Title: S1pr5 (Sphingosine 1-phosphate receptor 5), Mus musculus

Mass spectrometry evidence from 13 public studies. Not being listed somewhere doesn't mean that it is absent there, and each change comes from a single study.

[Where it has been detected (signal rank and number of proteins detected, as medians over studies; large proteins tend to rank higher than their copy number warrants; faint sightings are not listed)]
  corpus callosum — #2700 of 5100 (2 studies, 1400 to 3900)
  striatum — #3900 of 7800 (1 study)
  hypothalamus — #3500 of 6000 (1 study)
  thalamus — #4700 of 8800 (1 study)
  brain — #4600 of 7100 (6 studies, 1600 to 6800)

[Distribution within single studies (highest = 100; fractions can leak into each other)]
  brain 100, kidney 16, liver 11

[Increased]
  4 weeks vs 1 week of age, in brain of C57BL/6J mice: quantified only in 4 weeks (n=9)

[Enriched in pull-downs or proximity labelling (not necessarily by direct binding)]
  PSD95 intrabody-TurboID vs control TurboID, wild-type mice, 1 month, in biotinylated proteins captured from hippocampal CA1 pyramidal neurons of mice: 2.4x (n=4)
  PSD95-TurboID in stratum oriens vs control TurboID, in biotinylated proteins captured from hippocampal CA1 of mice: 2.6x (n=4)

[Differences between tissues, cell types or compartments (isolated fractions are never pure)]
  kidney vs brain, in Mus musculus: 6.4x lower (n=2)
  liver vs brain, in Mus musculus: 9x lower (n=2)